Rattus norvegicus Calcium load-activated calcium channel (Tmco1)

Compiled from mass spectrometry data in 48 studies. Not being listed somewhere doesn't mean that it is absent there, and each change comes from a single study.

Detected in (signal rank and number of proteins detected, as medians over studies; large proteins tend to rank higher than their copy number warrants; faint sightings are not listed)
INS-1E cells | #760 of 10000 (1 study)
NR8383 cells | #1000 of 6000 (1 study)
Sertoli cells | #910 of 4400 (1 study)
atrial cardiomyocytes | #1100 of 4400 (1 study)
kidney tubules | #1300 of 5900 (1 study)
R28 cells | #1200 of 4200 (1 study)
bone marrow mesenchymal stromal cells | #1600 of 7300 (1 study)
glomerulus | #1500 of 6200 (1 study)
cultured neuronal cells | #1600 of 6300 (1 study)
kidney | #1900 of 7300 (3 studies, 1700 to 4800)
biotube graft | #900 of 1600 (1 study)
cerebral cortex | #1400 of 3900 (1 study)
spermatocytes | #1500 of 4300 (1 study)
spermatids | #1500 of 4200 (1 study)
INS-1 832/13 cells | #1500 of 3200 (1 study)
PC12 cells | #1500 of 3600 (1 study)
cardiomyocyte-neuron co-culture | #1300 of 2500 (1 study)
cardiomyocytes | #1500 of 3000 (3 studies, 880 to 1800)
liver | #1600 of 3300 (9 studies, middle half 930 to 1700)
submandibular gland | #1900 of 4700 (1 study)
cardiac fibroblasts | #1500 of 2800 (1 study)
prostate | #1900 of 3900 (1 study)
RCS cells | #1800 of 3400 (1 study)
hippocampus | #2500 of 6800 (4 studies, 1500 to 3300)
INS-1 cells | #2400 of 5000 (1 study)
oligodendrocyte precursor cells | #1900 of 3400 (1 study)
heart | #2700 of 6400 (3 studies, 2400 to 3800)
trigeminal ganglion | #2500 of 4800 (1 study)
testis | #1900 of 2800 (1 study)
thymus | #2500 of 3800 (1 study)
cerebellum molecular layer | #3000 of 5100 (1 study)
cerebellar white matter | #3000 of 4900 (1 study)
spinal cord | #3200 of 5500 (2 studies, 2200 to 4200)
left ventricle | #3600 of 5400 (1 study)
frontal cortex | #4400 of 6700 (1 study)

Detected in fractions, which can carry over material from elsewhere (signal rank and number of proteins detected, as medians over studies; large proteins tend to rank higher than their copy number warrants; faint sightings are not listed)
INS-1E cells, membranes | #360 of 9300 (1 study)
liver, microsomes | #440 of 5400 (1 study)
INS-1E cells, nucleus | #1100 of 9300 (1 study)
L6 myoblasts, membranes | #1500 of 6200 (1 study)

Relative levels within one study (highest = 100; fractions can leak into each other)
fractions of INS-1E cells: membranes 100, whole 48, nucleus 46

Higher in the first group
angiotumoroid (tumor cells plus microvascular fragments) vs tumor cell spheroid — angiotumoroids of primary rat breast tumor cells co-cultured with adipose-derived microvascular fragments in low-attachment culture vs spheroids of primary rat breast tumor cells grown in low-attachment culture — 1.7× (n=4)
angiotumoroid (tumor cells plus microvascular fragments) vs microvascular fragment spheroid — angiotumoroids of primary rat breast tumor cells co-cultured with adipose-derived microvascular fragments in low-attachment culture vs spheroids of rat adipose-derived microvascular fragments grown in low-attachment culture — 1.8× (n=4)

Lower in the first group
3 days of differentiation vs undifferentiated myoblasts — membrane-enriched fraction of rat L6 myoblast cell line differentiated into myotubes — 1.4× (n=3)
7-day myotubes vs undifferentiated myoblasts — membrane-enriched fraction of rat L6 myoblast cell line differentiated into myotubes — 1.8× (n=3)

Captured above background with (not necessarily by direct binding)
UV crosslinking vs no UV, after pacSph labelling — streptavidin pull-downs of pacSph-labelled sphingolipid-protein complexes from Sgpl1-knockout rat Ins1E cells — 3.2× (n=4, technical repeats)

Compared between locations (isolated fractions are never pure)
membrane fraction vs total lysate — Rattus norvegicus INS-1E cells — 1.7× higher (n=3)